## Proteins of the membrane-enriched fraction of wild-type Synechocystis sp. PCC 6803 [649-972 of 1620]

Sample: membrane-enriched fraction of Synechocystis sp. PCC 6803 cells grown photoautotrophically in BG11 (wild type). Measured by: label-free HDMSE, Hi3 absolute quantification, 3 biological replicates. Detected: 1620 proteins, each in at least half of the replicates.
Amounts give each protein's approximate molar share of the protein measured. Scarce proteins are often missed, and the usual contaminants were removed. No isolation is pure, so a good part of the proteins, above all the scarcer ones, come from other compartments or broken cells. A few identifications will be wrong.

Gene name	Protein id	Description	Share (%)
dacB	P74032	D-alanyl-D-alanine carboxypeptidase	0.026
hom	P52986	Homoserine dehydrogenase	0.026
slr1951	P74513	Slr1951 protein	0.026
slr1617	P72895	Slr1617 protein	0.025
slr0719	Q55201	Slr0719 protein	0.025
adk2	P72641	Adenylate kinase 2	0.025
slr0955	P74328	Uncharacterized tRNA/rRNA methyltransferase slr0955	0.025
shc	P73914	Squalene-hopene-cyclase	0.025
ytfC	P73037	Peptidyl-prolyl cis-trans isomerase	0.025
slr0645	Q55727	Slr0645 protein	0.025
ccmK3	P73406	Carboxysome shell protein CcmK3	0.024
slr2005	P73222	Slr2005 protein	0.024
purQ	Q55843	Phosphoribosylformylglycinamidine synthase subunit PurQ	0.024
lpxA	Q55746	Acyl-[acyl-carrier-protein]--UDP-N-acetylglucosamine O-acyltransferase	0.024
slr1161	P74236	Slr1161 protein	0.024
slr5051	Q6ZES9	Phosphomannomutase	0.024
ssr0332	P74797	Ssr0332 protein	0.024
sll1475	P74622	Sensory transduction histidine kinase	0.024
dctP	P73589	C4-dicarboxylase binding protein	0.024
prc	P73458	Carboxyl-terminal protease	0.024
ppk	Q55898	Polyphosphate kinase	0.024
ligA	P72588	DNA ligase	0.024
gpmB	P72649	Phosphoglycerate mutase	0.024
ftsY	P73930	Signal recognition particle receptor FtsY	0.024
hslO	P73910	33 kDa chaperonin	0.024
gpx2	P73824	Hydroperoxy fatty acid reductase Gpx2	0.024
slr1533	P74219	Slr1533 protein	0.023
slr0695	P72967	Slr0695 protein	0.023
thiO/thiG	Q55710	Bifunctional protein ThiO/ThiG	0.023
slr0624	Q55867	Slr0624 protein	0.023
sll1835	P73111	Sll1835 protein	0.023
pepP	P74468	Aminopeptidase P	0.023
crtQ	P74306	Zeta-carotene desaturase	0.023
slr0537	Q55480	Uncharacterized sugar kinase slr0537	0.023
purD	P74232	Phosphoribosylamine--glycine ligase	0.023
leuD	P74207	3-isopropylmalate dehydratase small subunit	0.023
rpoZ	P74352	DNA-directed RNA polymerase subunit omega	0.023
trpD	P73617	Anthranilate phosphoribosyltransferase	0.023
slr1201	P73351	Slr1201 protein	0.022
nadA	P74578	Quinolinate synthase	0.022
sll1885	P74119	Sll1885 protein	0.022
mtnA	P74497	Methylthioribose-1-phosphate isomerase	0.022
cpcS2	P73092	Chromophore lyase CpcS/CpeS 2	0.022
sll1785	P73600	Sll1785 protein	0.022
der	P74120	GTPase Der	0.022
rpmE	P73292	Large ribosomal subunit protein bL31	0.022
sll0048	Q55437	Sll0048 protein	0.022
slr0575	Q55403	Thylakoid membrane protein slr0575	0.022
purK	P74724	N5-carboxyaminoimidazole ribonucleotide synthase	0.022
rpmJ	P73300	Large ribosomal subunit protein bL36	0.022
slr1788	P72788	Slr1788 protein	0.022
sll0577	P74725	Sll0577 protein	0.022
me	P72661	Malic enzyme	0.022
kaiC3	P74503	Circadian clock protein KaiC3	0.022
uvrA	P73412	UvrABC system protein A	0.022
cysS	P74330	Cysteine--tRNA ligase	0.022
sll1049	P72653	Sll1049 protein	0.022
hoxH	P74018	Hydrogenase large subunit	0.022
sll1656	P72815	Sll1656 protein	0.022
lpxB	Q57310	Lipid-A-disaccharide synthase	0.022
infC	P72874	Translation initiation factor IF-3	0.022
dfa3	P74373	Putative diflavin flavoprotein A 3	0.022
llaI.2	P72665	LlaI.2 protein	0.022
slr7024	Q6ZEH4	Slr7024 protein	0.021
sll1673	P72790	Regulatory components of sensory transduction system	0.021
clpB1	P74459	Chaperone protein ClpB 1	0.021
slr0848	Q55436	Slr0848 protein	0.021
hlyD	P74175	HlyD family of secretion proteins	0.021
sll1878	P74127	ABC transporter	0.021
accA	P74638	Acetyl-coenzyme A carboxylase carboxyl transferase subunit alpha	0.021
ureC	P73061	Urease subunit alpha	0.021
slr0144	P74443	Slr0144 protein	0.021
pcyA	Q55891	Phycocyanobilin:ferredoxin oxidoreductase	0.021
slr1618	P72896	Slr1618 protein	0.021
glgX	P73608	Glycogen operon protein GlgX	0.021
ftsH1	P73179	ATP-dependent zinc metalloprotease FtsH 1	0.021
slr0929	Q55501	Slr0929 protein	0.021
slr1259	P73799	Slr1259 protein	0.021
epsB	P72877	Exopolysaccharide export protein	0.021
sll1949	P73819	Sll1949 protein	0.021
ndk	P74494	Nucleoside diphosphate kinase	0.021
sll0157	Q55571	Sll0157 protein	0.021
sll1702	P73690	Ycf51-like protein	0.021
sll1020	P72930	Sll1020 protein	0.021
ndh	P74614	NADH dehydrogenase	0.021
slr1975	P74124	Renin-binding protein	0.02
sll0314	Q55648	Sll0314 protein	0.02
slr1693	P74294	PatA subfamily	0.02
sll0601	P55175	Deaminated glutathione amidase	0.02
sll1568	P73219	Fibrillin	0.02
nrdA	P74240	Ribonucleoside-diphosphate reductase subunit alpha	0.02
braG	Q55753	High-affinity branched-chain amino acid transport ATP-binding protein	0.02
murQ	P73585	N-acetylmuramic acid 6-phosphate etherase	0.02
trpE	P20170	Anthranilate synthase component 1	0.02
purM	Q55422	Phosphoribosylformylglycinamidine cyclo-ligase	0.02
cysM	P72662	Cysteine synthase	0.02
lepA	P74751	Elongation factor 4	0.02
ndhG	P26523	NAD(P)H-quinone oxidoreductase chain 6	0.02
gpmI	P74507	2,3-bisphosphoglycerate-independent phosphoglycerate mutase	0.02
slr0058	Q55149	Slr0058 protein	0.02
slr1140	P73264	3-amino-5-hydroxybenzoic acid synthase	0.02
sll1273	P73541	Sll1273 protein	0.02
sll1178	P74178	Uncharacterized protein sll1178	0.02
pqqE	P74305	Protease	0.02
sll0606	Q55723	Sll0606 protein	0.02
sll1188	P72845	Sll1188 protein	0.02
sll0209	Q55687	Long-chain acyl-[acyl-carrier-protein] reductase	0.019
sll0418	P74388	2-methyl-6-phytyl-1,4-hydroquinone methyltransferase	0.019
slr0362	Q55579	Slr0362 protein	0.019
sll0513	Q55474	Sll0513 protein	0.019
bfrA	P24602	Bacterial ferritin	0.019
slr1363	P73537	Slr1363 protein	0.019
sll1495	P74590	Sll1495 protein	0.019
cynS	Q55367	Cyanate hydratase	0.019
sll0759	Q55619	ABC transporter	0.019
sll1021	P72929	Flotillin family inner membrane protein sll1021	0.019
slr0765	Q55987	Slr0765 protein	0.019
sll0224	P72707	Sll0224 protein	0.019
fabZ	P73848	3-hydroxyacyl-[acyl-carrier-protein] dehydratase FabZ	0.019
slr0105	Q55876	Slr0105 protein	0.019
ndhD1	P32421	NAD(P)H-quinone oxidoreductase chain 4-1	0.019
slr1909	P73104	NarL subfamily	0.019
anmK	P74706	Anhydro-N-acetylmuramic acid kinase	0.019
gabD	Q55585	Probable succinate-semialdehyde dehydrogenase [NADP(+)]	0.019
rimO	Q55803	Ribosomal protein uS12 methylthiotransferase RimO	0.019
sll0781	Q55953	Sll0781 protein	0.019
slr0626	Q55870	Slr0626 protein	0.019
slr0209	Q55782	Slr0209 protein	0.019
sll0422	P74383	Isoaspartyl peptidase/L-asparaginase	0.019
trmFO	Q55692	Methylenetetrahydrofolate--tRNA-(uracil-5-)-methyltransferase TrmFO	0.018
slr1855	P73606	Slr1855 protein	0.018
rfbE	P72893	Perosamine synthetase	0.018
slr0650	Q55730	Slr0650 protein	0.018
sll0195	Q55701	ATP-dependent proteinase BsgA	0.018
hisI	P74755	Histidine biosynthesis bifunctional protein HisIE	0.018
sll0585	Q55865	Sll0585 protein	0.018
slr0345	Q55636	Slr0345 protein	0.018
slr1958	P74094	Slr1958 protein	0.018
aspC	Q55679	Aspartate aminotransferase	0.018
ponA	Q55683	Penicillin-binding protein 1A	0.018
ccmL	P72759	Carboxysome shell vertex protein CcmL	0.018
icfA	Q55136	Carbonic anhydrase	0.018
slr0338	Q55548	Slr0338 protein	0.018
raf1	Q55875	RuBisCO accumulation factor 1	0.018
slr0708	Q55972	Slr0708 protein	0.018
ftrV	Q55781	Ferredoxin-thioredoxin reductase, variable chain	0.018
slr0476	Q55171	Slr0476 protein	0.018
ski2	P74686	Antiviral protein	0.018
ssl2781	P73945	Ssl2781 protein	0.018
sll1735	P73392	Uncharacterized protein sll1735	0.017
cobA	P73874	Cob(I)alamin adenosyltransferase	0.017
slr1160	P74233	Slr1160 protein	0.017
pyrD	P74782	Dihydroorotate dehydrogenase (quinone)	0.017
purT	Q55336	Formate-dependent phosphoribosylglycinamide formyltransferase	0.017
clpX	Q55510	ATP-dependent Clp protease ATP-binding subunit ClpX	0.017
slr0990	P74515	Glutamate--cysteine ligase	0.017
sll0066	Q55140	Sll0066 protein	0.017
slr0384	Q55598	Slr0384 protein	0.017
slr1234	P73481	Uncharacterized HIT-like protein slr1234	0.017
frp	P74103	Fluorescence recovery protein	0.017
sll0921	P74298	NarL subfamily	0.017
sll1284	P73192	Serine esterase	0.017
sll0043	Q55443	CheA like protein	0.017
queA	Q55850	S-adenosylmethionine:tRNA ribosyltransferase-isomerase	0.017
rbfA	Q55625	Ribosome-binding factor A	0.017
slr2000	P73831	Slr2000 protein	0.017
sll0982	P73152	Uncharacterized thylakoid-associated protein sll0982	0.017
sll1770	P73627	Uncharacterized protein sll1770	0.016
slr1537	P73422	Slr1537 protein	0.016
ispH	Q55643	4-hydroxy-3-methylbut-2-enyl diphosphate reductase	0.016
sll1866	P74144	Sll1866 protein	0.016
slr1612	P72890	Slr1612 protein	0.016
desD	Q08871	sn-1 linoleoyl-lipid 6-desaturase	0.016
slr1258	P73798	Slr1258 protein	0.016
moeA	Q55368	Molybdopterin molybdenumtransferase	0.016
slr1240	P73497	Slr1240 protein	0.016
sucD	P74286	Succinyl-CoA synthetase	0.016
mgtE	P73368	Magnesium transporter MgtE	0.016
pstB3	P73788	Phosphate import ATP-binding protein PstB 3	0.016
gmk	P72648	Guanylate kinase	0.016
slr1610	P72888	Slr1610 protein	0.016
slr0586	P74722	Slr0586 protein	0.016
purN	Q55172	Phosphoribosylglycinamide formyltransferase	0.016
trpC	Q55508	Indole-3-glycerol phosphate synthase	0.016
ispE	P72663	4-diphosphocytidyl-2-C-methyl-D-erythritol kinase	0.016
mdh	Q55383	Malate dehydrogenase	0.016
sll0602	Q55726	Sll0602 protein	0.016
sll1280	P73529	Sll1280 protein	0.016
slr2122	P73989	Slr2122 protein	0.016
slr0442	P74375	Slr0442 protein	0.016
ssl1972	P72925	UPF0367 protein ssl1972	0.016
sll0169	Q55559	Sll0169 protein	0.016
ssl2148	P74239	Ssl2148 protein	0.016
slr1275	P74187	Slr1275 protein	0.015
rffM	P74183	UDP-N-acetyl-D-mannosaminuronic acid transferase	0.015
fabD	P73242	Malonyl CoA-acyl carrier protein transacylase	0.015
slr0918	P53579	Methionine aminopeptidase A	0.015
sll5034	Q6ZEU6	Sll5034 protein	0.015
erg6	Q55809	Delta(24)-sterol C-methyltransferase	0.015
sll0854	P73746	Sll0854 protein	0.015
pilC	P74465	Pilin biogenesis protein	0.015
sll0147	P74454	Sll0147 protein	0.015
pyrF	P73761	Orotidine 5'-phosphate decarboxylase	0.015
sll0443	P74685	Sll0443 protein	0.015
slr1507	P73947	Slr1507 protein	0.015
sll0068	Q55138	Sll0068 protein	0.015
prfA	P74707	Peptide chain release factor 1	0.015
miaB	P73127	tRNA-2-methylthio-N(6)-dimethylallyladenosine synthase	0.015
sll1118	P73346	UPF0145 protein sll118	0.015
sll1388	P74148	Universal stress protein Sll1388	0.015
slr5088	Q6ZEP2	Slr5088 protein	0.015
sbpA	Q01903	Sulfate-binding protein	0.015
slr1512	P73953	Slr1512 protein	0.015
slr1944	P74506	Slr1944 protein	0.015
sll0148	P74453	Sll0148 protein	0.015
sll0149	P74452	Sll0149 protein	0.015
secF	Q55611	Protein translocase subunit SecF	0.014
slr0427	Q55760	CinA-like protein	0.014
hisS	Q55653	Histidine--tRNA ligase	0.014
sll1682	P72775	Alanine dehydrogenase	0.014
accD	Q57417	Acetyl-coenzyme A carboxylase carboxyl transferase subunit beta	0.014
sll0381	Q55744	Sll0381 protein	0.014
slr0930	Q55502	Slr0930 protein	0.014
spkB	P74297	Serine/threonine-protein kinase B	0.014
slr1616	P72894	Slr1616 protein	0.014
ycf45	P72964	Ycf45 protein	0.014
sll0816	P74041	Uncharacterized oxidoreductase sll0816	0.014
spkA	Q9FAB3	Serine/threonine-protein kinase A	0.014
slr0287	P74411	Slr0287 protein	0.014
gdhA	P54386	NADP-specific glutamate dehydrogenase	0.014
pyk1	Q55863	Pyruvate kinase 1	0.014
sll1308	P73591	Sll1308 protein	0.014
sll1466	P73434	Sll1466 protein	0.014
slr1196	P73344	Slr1196 protein	0.014
btpA	P72966	Photosystem I biogenesis protein BtpA	0.014
fur	P74739	Ferric uptake regulation protein	0.014
slr2141	P73677	Methylenetetrahydrofolate reductase	0.014
csd	Q55793	Probable cysteine desulfurase	0.014
slr1302	P72840	Slr1302 protein	0.014
glsA	P73903	Glutaminase	0.014
sll1693	P73705	Sll1693 protein	0.014
prfB	P74476	Peptide chain release factor 2	0.014
slr1931	P74483	Slr1931 protein	0.014
ctaC	P74044	Cytochrome c oxidase subunit 2	0.014
slr1579	P74611	Slr1579 protein	0.014
srrA	P73325	SrrA	0.013
slr0912	Q55376	Slr0912 protein	0.013
slr1438	P73504	Slr1438 protein	0.013
phaB	P73826	Acetoacetyl-CoA reductase	0.013
slr0110	Q55886	Slr0110 protein	0.013
sll1305	P73598	Sll1305 protein	0.013
sll0096	Q55883	Sll0096 protein	0.013
sll1071	P73281	Sll1071 protein	0.013
ssr2554	P73961	Ssr2554 protein	0.013
sdhB	P73723	Succinate dehydrogenase iron-sulfur subunit	0.013
cysQ	Q55507	Ammonium transport protein	0.013
cobW	Q55822	CobW protein	0.013
sll0497	Q55492	Sll0497 protein	0.013
aroE	P74591	Shikimate dehydrogenase (NADP(+))	0.013
sll1734	P73393	Sll1734 protein	0.013
galE	P72903	UDP-glucose-4-epimerase	0.013
slr0825	Q55413	Slr0825 protein	0.013
ilvE	P54691	Probable branched-chain-amino-acid aminotransferase	0.013
slr1166	P74242	Slr1166 protein	0.013
slr1397	P73189	Slr1397 protein	0.013
sll0981	P73153	Sll0981 protein	0.013
sll0672	Q59999	Cation-transporting ATPase E1-E2 ATPase	0.013
sll0640	P72958	Uncharacterized transporter sll0640	0.013
sll1680	P72779	Sll1680 protein	0.013
rfbM	P74172	GDP-mannose pyrophosphorylase	0.013
slr1557	P74588	Slr1557 protein	0.013
slr1235	P73482	Slr1235 protein	0.013
slr0398	P74428	Slr0398 protein	0.013
ureG	P72955	Urease accessory protein UreG	0.013
sll0524	Q55521	Sll0524 protein	0.013
slr1043	P73007	Slr1043 protein	0.013
slr0580	Q55407	Slr0580 protein	0.012
slr1972	P74117	Uncharacterized PIN and TRAM-domain containing protein slr1972	0.012
thrB	P73646	Homoserine kinase	0.012
sll1862	P74486	Sll1862 protein	0.012
ssl0353	Q55772	Ssl0353 protein	0.012
ppx	P74663	Exopolyphosphatase	0.012
prmA	P73820	Ribosomal protein L11 methyltransferase	0.012
bioD	Q55849	ATP-dependent dethiobiotin synthetase BioD	0.012
slr2131	P73998	Cation or drug efflux system protein	0.012
sll1784	P73601	Sll1784 protein	0.012
slr0654	P74566	Slr0654 protein	0.012
slr1901	P73329	ABC transporter	0.012
proA2	Q55167	Gamma-glutamyl phosphate reductase 2	0.012
ssr3341	P74112	Ssr3341 protein	0.012
slr0146	P74445	Slr0146 protein	0.012
panC/cmk	Q55074	Bifunctional pantoate ligase/cytidylate kinase	0.012
slr1837	P73404	OmpR subfamily	0.012
slr2100	P73928	Regulatory components of sensory transduction system	0.012
crtB	P37294	15-cis-phytoene synthase	0.012
thiE	P72965	Thiamine-phosphate synthase	0.012
sll1334	P74537	Sll1334 protein	0.012
slr2105	P73934	Slr2105 protein	0.012
speA1	P74576	Biosynthetic arginine decarboxylase 1	0.012
rnhA	Q55801	Ribonuclease HI	0.012
sll1241	P73999	Sll1241 protein	0.012
slr1880	P73647	Slr1880 protein	0.012
slr0730	P72674	Slr0730 protein	0.012
lytR	P74136	Membrane bound protein LytR	0.012
slr1066	P72902	Slr1066 protein	0.012
slr1648	P74370	Dioxygenase	0.012
sll0873	P73562	Carboxyaminopropylagmatine decarboxylase	0.012
sll0625	P74574	Sll0625 protein	0.012
glk	Q55855	Glucokinase	0.012
slr6095	Q6YRQ9	Slr6095 protein	0.012
ilvA	P73375	L-threonine dehydratase	0.012
thyX	P73053	Flavin-dependent thymidylate synthase	0.012
chlB	Q55607	Light-independent protochlorophyllide reductase subunit B	0.012
rfbA	Q55689	Glucose-1-phosphate thymidylyltransferase	0.012
sll0064	Q55146	Sll0064 protein	0.012
sll1739	P73385	Sll1739 protein	0.012
slr0651	P74560	Slr0651 protein	0.012
sll0335	Q55587	Uncharacterized protein sll0335	0.011
ssl3044	P74283	Hydrogenase component	0.011
prfC	P73473	Peptide chain release factor 3	0.011
slr0635	Q55712	Slr0635 protein	0.011
sll0395	Q55734	Sll0395 protein	0.011
sll0414	Q55112	Sll0414 protein	0.011
grpE	Q59978	Protein GrpE	0.011